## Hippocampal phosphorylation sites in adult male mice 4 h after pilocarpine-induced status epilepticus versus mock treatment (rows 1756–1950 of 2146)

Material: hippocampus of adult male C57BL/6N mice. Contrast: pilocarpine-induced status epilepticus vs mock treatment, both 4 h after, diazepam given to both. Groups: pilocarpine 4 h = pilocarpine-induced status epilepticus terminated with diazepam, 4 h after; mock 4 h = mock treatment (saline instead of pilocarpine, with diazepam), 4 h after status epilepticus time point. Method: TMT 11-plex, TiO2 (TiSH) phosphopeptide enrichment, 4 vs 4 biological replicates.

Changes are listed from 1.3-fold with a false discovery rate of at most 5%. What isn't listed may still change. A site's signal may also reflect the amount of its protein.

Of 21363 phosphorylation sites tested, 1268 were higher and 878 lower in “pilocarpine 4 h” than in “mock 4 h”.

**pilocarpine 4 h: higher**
Map2 S603 [P20357]; 1.4×, 4/4 agree
Tmem63b S755 [Q3TWI9]; 1.4×, 4/4 agree
Map3k4 S1241 [O08648]; 1.4×, 4/4 agree
Vps53 S381 [Q8CCB4]; 1.4×, 4/4 agree
Clmn S524 [Q8C5W0]; 1.4×, 4/4 agree
Pdlim1 S144 [O70400]; 1.4×, 4/4 agree
Sorbs2 S612 [Q3UTJ2]; 1.4×, 4/4 agree
2900026A02Rik S1242 [A0A1B0GR85]; 1.4×, 4/4 agree
Usp6nl S704 [Q80XC3]; 1.4×, 4/4 agree
Agap2 T641 [Q3UHD9]; 1.4×, 4/4 agree
Zfp36l2 S480 [P23949]; 1.4×, 4/4 agree
Plcb1 S477 [Q9Z1B3]; 1.4×, 4/4 agree
Gdap1l1 S207 [Q8VE33]; 1.4×, 4/4 agree
Hnrnpa2b1 S236 [O88569]; 1.4×, 4/4 agree
Rsrp1 S17 [Q3UC65]; 1.4×, 4/4 agree
Rps6 S236 [P62754]; 1.4×, 4/4 agree
Sec31a S801 [Q3UPL0]; 1.4×, 4/4 agree
Camk2b T254 [P28652]; 1.4×, 4/4 agree
Pja2 T282 [Q80U04]; 1.4×, 4/4 agree
Lima1 S488 [Q9ERG0]; 1.4×, 4/4 agree
Kndc1 S870 [Q0KK55]; 1.4×, 4/4 agree
Brsk1 S676 [Q5RJI5]; 1.4×, 4/4 agree
Slc5a3 S559 [Q9JKZ2]; 1.4×, 4/4 agree
Ptprn2 S674 [P80560]; 1.4×, 4/4 agree
Gja1 T251 [P23242]; 1.4×, 4/4 agree
Dtna T593 [Q9D2N4]; 1.4×, 4/4 agree
Hcn1 S9 [O88704]; 1.4×, 4/4 agree
Purg S144 [Q8R4E6]; 1.4×, 4/4 agree
Cfl1 Y140 [P18760]; 1.4×, 4/4 agree
Nucks1 S54 [Q80XU3]; 1.4×, 4/4 agree
Zmynd8 S544 [A2A485]; 1.4×, 4/4 agree
Arhgef2 S720 [Q60875]; 1.4×, 4/4 agree
Rsbn1 S91 [Q80T69]; 1.4×, 4/4 agree
Pakap T997 [O54931]; 1.4×, 4/4 agree
Clmn S537 [Q8C5W0]; 1.4×, 4/4 agree
Fam91a1 S671 [Q3UVG3]; 1.4×, 4/4 agree
Zbtb21 S831 [G3X9A3]; 1.4×, 4/4 agree
Shank2 T903 [Q80Z38]; 1.4×, 4/4 agree
Vim S73 [P20152]; 1.4×, 4/4 agree
Rabgap1 S987 [A2AWA9]; 1.4×, 4/4 agree
Osbpl7 S761 [F8VQM4]; 1.4×, 4/4 agree
Map2 S790 [P20357]; 1.4×, 4/4 agree
Syngap1 S985 [F6SEU4]; 1.4×, 4/4 agree
Osbp2 S410 [Q5QNQ6]; 1.4×, 4/4 agree
Map2 S81 [P20357]; 1.4×, 4/4 agree
2900026A02Rik S600 [A0A1B0GR85]; 1.4×, 4/4 agree
Gabbr2 S783 [Q80T41]; 1.4×, 4/4 agree
Prickle2 S447 [Q80Y24]; 1.4×, 4/4 agree
Wipf3 T338 [P0C7L0]; 1.4×, 4/4 agree
Sos1 S1147 [Q62245]; 1.4×, 4/4 agree
Mlip S61 [Q5FW52]; 1.4×, 4/4 agree
Evl T301 [P70429]; 1.4×, 4/4 agree
Sbf1 S20 [Q6ZPE2]; 1.4×, 4/4 agree
Map1a S2630 [Q9QYR6]; 1.4×, 4/4 agree
Gsk3b S389 [Q9WV60]; 1.4×, 4/4 agree
Rtn3 T524 [Q9ES97]; 1.4×, 4/4 agree
Tns2 S991 [Q8CGB6]; 1.4×, 4/4 agree
Cds2 S36 [Q99L43]; 1.4×, 4/4 agree
Mid1ip1 S110 [Q9CQ20]; 1.4×, 4/4 agree
Snx16 S51 [Q8C080]; 1.4×, 4/4 agree
Psmd1 T273 [Q3TXS7]; 1.4×, 4/4 agree
Bod1l S1470 [E9Q6J5]; 1.4×, 4/4 agree
Marcks S74 [P26645]; 1.4×, 4/4 agree
Casc3 S115 [Q8K3W3]; 1.4×, 4/4 agree
Matr3 S188 [Q8K310]; 1.4×, 4/4 agree
Smchd1 S1975 [Q6P5D8]; 1.4×, 4/4 agree
Myef2 S16 [Q8C854]; 1.4×, 4/4 agree
Eef2 S502 [P58252]; 1.4×, 4/4 agree
Smc3 S1074 [Q9CW03]; 1.4×, 4/4 agree
Pdlim5 S137 [Q8CI51]; 1.4×, 4/4 agree
Kif21a S524 [E9Q0J5]; 1.4×, 4/4 agree
Tacc2 T743 [Q9JJG0]; 1.4×, 4/4 agree
Mlip S17 [Q5FW52]; 1.4×, 4/4 agree
Fasn T2192 [P19096]; 1.4×, 4/4 agree
Dtna S645 [Q9D2N4]; 1.4×, 4/4 agree
Gapvd1 S1017 [Q6PAR5]; 1.4×, 4/4 agree
Bcl9l S121 [Q67FY2]; 1.4×, 4/4 agree
Cracd S571 [Q5PR69]; 1.4×, 4/4 agree
Tacc2 S354 [Q9JJG0]; 1.4×, 4/4 agree
Rpl6 S26 [P47911]; 1.4×, 4/4 agree
Plcb1 S532 [Q9Z1B3]; 1.4×, 4/4 agree
Mef2a S470 and/or S487 [Q60929]; 1.4×, 4/4 agree
Hspa4 S548 [Q61316]; 1.4×, 4/4 agree
Mycbp2 S2331 [Q7TPH6]; 1.4×, 4/4 agree
Srrm2 S2019 [Q8BTI8]; 1.4×, 4/4 agree
Mapre2 S231 [Q8R001]; 1.4×, 4/4 agree
Twf1 S143 [Q91YR1]; 1.4×, 4/4 agree
Dmap1 S458 [Q9JI44]; 1.4×, 4/4 agree
Sptbn4 T2306 [E9PX29]; 1.4×, 4/4 agree
Foxk2 S389 [Q3UCQ1]; 1.4×, 4/4 agree
Akap12 S890 [Q9WTQ5]; 1.4×, 4/4 agree
Rsrc2 S45 [A2RTL5]; 1.4×, 4/4 agree
Unc13a S1685 [Q4KUS2]; 1.4×, 4/4 agree
Sfpq T679 [Q8VIJ6]; 1.4×, 4/4 agree
Ubr4 S1759 [A2AN08]; 1.4×, 4/4 agree
Elmo2 S529 [Q8BHL5]; 1.4×, 4/4 agree
Epb4.1l1 T1418 [E9PV14]; 1.4×, 4/4 agree
Pgrmc2 S98 [Q80UU9]; 1.4×, 4/4 agree
Akap12 S350 [Q9WTQ5]; 1.4×, 4/4 agree
Ccdc22 S237 [Q9JIG7]; 1.4×, 4/4 agree
Mapk1 T183 [P63085]; 1.4×, 4/4 agree
Hectd1 S1777 [Q69ZR2]; 1.4×, 4/4 agree
Marchf6 T901 [Q6ZQ89]; 1.4×, 4/4 agree
Tigar S177 [Q8BZA9]; 1.4×, 4/4 agree
Sbf1 T1819 [Q6ZPE2]; 1.4×, 4/4 agree
Zzef1 S1473 [Q5SSH7]; 1.4×, 4/4 agree
Dctn2 S392 [Q99KJ8]; 1.4×, 4/4 agree
Kmt2a S1053 [P55200]; 1.4×, 4/4 agree
Marcks S26 [P26645]; 1.4×, 4/4 agree
Srrm2 S1495 [Q8BTI8]; 1.4×, 4/4 agree
Mier1 S376 [Q5UAK0]; 1.4×, 4/4 agree
Cmas T113 [Q99KK2]; 1.4×, 4/4 agree
P0C913 S28, Overexpressed in colon carcinoma 1 protein homolog; 1.4×, 4/4 agree
Dgkh S648 [D3YXJ0]; 1.4×, 4/4 agree
Vax2 S225 [Q9WTP9]; 1.4×, 4/4 agree
Mapk1 T179 [P63085]; 1.4×, 4/4 agree
Hspb1 S90 [P14602]; 1.4×, 4/4 agree
Dctn1 S382 [O08788]; 1.4×, 4/4 agree
Arid1b S1104 [E9Q4N7]; 1.4×, 4/4 agree
Shank1 S898 [D3YZU1]; 1.4×, 4/4 agree
Srrm3 S368 [Q80WV7]; 1.4×, 4/4 agree
Syngap1 S1005 [F6SEU4]; 1.4×, 4/4 agree
Prkag2 S117 [Q91WG5]; 1.4×, 4/4 agree
Phf2 S1060 [Q9WTU0]; 1.4×, 4/4 agree
Ccnl1 T331 and/or S348 [Q52KE7]; 1.4×, 4/4 agree
Ankrd44 S983 [B2RXR6]; 1.4×, 4/4 agree
Ncoa5 S66 [Q91W39]; 1.4×, 4/4 agree
Syt4 S68 [P40749]; 1.4×, 4/4 agree
Fgd1 S665 [P52734]; 1.4×, 4/4 agree
Cmtm4 S183 [Q8CJ61]; 1.4×, 4/4 agree
Pikfyve S1694 [Q9Z1T6]; 1.4×, 4/4 agree
Aak1 S936 [Q3UHJ0]; 1.4×, 4/4 agree
Ep300 S972 [B2RWS6]; 1.4×, 4/4 agree
Mapk1 Y185 [P63085]; 1.4×, 4/4 agree
Acaca S5 [Q5SWU9]; 1.4×, 4/4 agree
Syngap1 S389 [F6SEU4]; 1.4×, 4/4 agree
Spin1 S196 [Q61142]; 1.4×, 4/4 agree
Slc4a4 S223 [O88343]; 1.4×, 4/4 agree
Prkaa2 S377 [Q8BRK8]; 1.4×, 4/4 agree
Crip2 S104 [Q9DCT8]; 1.4×, 4/4 agree
Clip2 S909 [Q9Z0H8]; 1.4×, 4/4 agree
Hnrnpul2 T163 [Q00PI9]; 1.4×, 4/4 agree
Map2 S764 [P20357]; 1.4×, 4/4 agree
Avl9 S244 [Q80U56]; 1.4×, 4/4 agree
Slc4a8 S246 [Q8JZR6]; 1.4×, 4/4 agree
Dlgap2 Y755 [Q8BJ42]; 1.4×, 4/4 agree
Ccdc149 S61 [A0A0G2JF66]; 1.4×, 4/4 agree
Cttnbp2nl S548 [Q99LJ0]; 1.4×, 4/4 agree
Fubp1 S95 [Q91WJ8]; 1.4×, 4/4 agree
Jun T242 [P05627]; 1.4×, 4/4 agree
Matr3 S596 [Q8K310]; 1.4×, 4/4 agree
Cct3 S252 [P80318]; 1.4×, 4/4 agree
Rpl30 S10 [P62889]; 1.4×, 4/4 agree
Git2 S448 [Q9JLQ2]; 1.4×, 4/4 agree
Srsf5 S116 [O35326]; 1.4×, 4/4 agree
Asf1a S166 [Q9CQE6]; 1.4×, 4/4 agree
Zranb2 S268 [Q9R020]; 1.4×, 4/4 agree
Rasip1 S286 [Q3U0S6]; 1.4×, 4/4 agree
Coro1a T424 [O89053]; 1.4×, 4/4 agree
Srgap3 S919 [Q812A2]; 1.4×, 4/4 agree
Pdcd11 S1468 [Q6NS46]; 1.4×, 4/4 agree
Plekha2 S401 [Q9ERS5]; 1.4×, 4/4 agree
Map2 S496 [P20357]; 1.4×, 4/4 agree
Pcdh8 S1033 and/or S1053 [Q7TSK3]; 1.4×, 4/4 agree
Scn2a S629 [B1AWN6]; 1.4×, 4/4 agree
Taok2 S500 [Q6ZQ29]; 1.4×, 4/4 agree
Nup153 S339 [E9Q3G8]; 1.4×, 4/4 agree
Specc1 S314 [Q5SXY1]; 1.4×, 4/4 agree
Aldoa T52 [P05064]; 1.4×, 4/4 agree
Slc1a2 S530 [P43006]; 1.4×, 4/4 agree
Eif3b S88 [Q8JZQ9]; 1.4×, 4/4 agree
Baz1b S1338 [Q9Z277]; 1.4×, 4/4 agree
Tfg S198 [Q9Z1A1]; 1.4×, 4/4 agree
Gigyf1 S343 [Q99MR1]; 1.4×, 4/4 agree
Limch1 T725 [Q3UH68]; 1.4×, 4/4 agree
Tp53bp1 S851 [P70399]; 1.4×, 4/4 agree
Tns1 S1062 [E9Q0S6]; 1.4×, 4/4 agree
Marcks S113 [P26645]; 1.4×, 4/4 agree
Cep170b S981 [Q80U49]; 1.4×, 4/4 agree
Pcm1 S859 [Q9R0L6]; 1.4×, 4/4 agree
Shank1 S1291 [D3YZU1]; 1.4×, 4/4 agree
Tfg S154 [Q9Z1A1]; 1.4×, 4/4 agree
Terf2ip S151 [Q91VL8]; 1.4×, 4/4 agree
Atp2b2 T27 [Q9R0K7]; 1.4×, 4/4 agree
Ppm1e S495 [Q80TL0]; 1.4×, 4/4 agree
Wdtc1 S513 [Q80ZK9]; 1.4×, 4/4 agree
Rab33a S226 [P97950]; 1.4×, 4/4 agree
Tsnax T165 [Q9QZE7]; 1.4×, 4/4 agree
Phf24 S73 [Q80TL4]; 1.4×, 4/4 agree
Rbm26 S523 [Q6NZN0]; 1.4×, 4/4 agree
Numa1 S1739 [E9Q7G0]; 1.4×, 4/4 agree
Exoc6b S261 [A6H5Z3]; 1.4×, 4/4 agree
Daxx S515 [O35613]; 1.4×, 4/4 agree
Pag1 S379 [Q3U1F9]; 1.4×, 4/4 agree

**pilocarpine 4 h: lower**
Jph1 S452 [Q9ET80]; 1.3×, 4/4 agree